**Heart metabolites in old versus young male C57BL/6N mice**

This page compares hearts of male C57BL/6N mice older than 20 months with those of mice younger than 15 months. The data come from a cross-sectional study that followed function and metabolism across the lifespan. Hearts were collected after perfusion, extracted, derivatized, and profiled by gas chromatography with time-of-flight mass spectrometry.

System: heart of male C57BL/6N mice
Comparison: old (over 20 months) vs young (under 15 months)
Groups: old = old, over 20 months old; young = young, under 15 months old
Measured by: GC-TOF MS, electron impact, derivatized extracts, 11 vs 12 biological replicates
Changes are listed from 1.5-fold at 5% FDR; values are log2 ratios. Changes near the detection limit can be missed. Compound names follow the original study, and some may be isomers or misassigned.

Of 173 compounds compared, none was higher and 1 lower in “old” than in “young”.

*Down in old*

| molecule | log2 ratio | consistent replicates | q |
| --- | --- | --- | --- |
| Citric acid | -1.3 | 11/11 | 0.04 |

Citric acid, the entry point of the citric acid cycle in mitochondria, passed the test and is lower in the old hearts. Because the study is cross-sectional, each group contains different animals of varying ages, and individual old mice differ considerably in how strongly they show the change.